rsmH (Ribosomal RNA small subunit methyltransferase H) in Mycolicibacterium smegmatis

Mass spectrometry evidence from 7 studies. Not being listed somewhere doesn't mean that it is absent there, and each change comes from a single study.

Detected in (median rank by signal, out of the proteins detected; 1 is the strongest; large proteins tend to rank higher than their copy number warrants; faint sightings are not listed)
cultured cells | rank 1100 of 2800 (7 studies, 950 to 1800)

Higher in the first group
ΔaltRP deletion vs ΔaltRP complemented with the altRP operon, zinc-limited [cell lysates of Mycolicibacterium smegmatis mc2155 cultured in Sauton's medium without zinc supplementation]: 2.5x (n=5)
ΔaltRP deletion vs ΔaltRP complemented with the altRP operon, zinc-limited [ribosomes purified by sucrose cushion from Mycolicibacterium smegmatis mc2155 cultured in Sauton's medium without zinc supplementation]: 5.3x (n=5)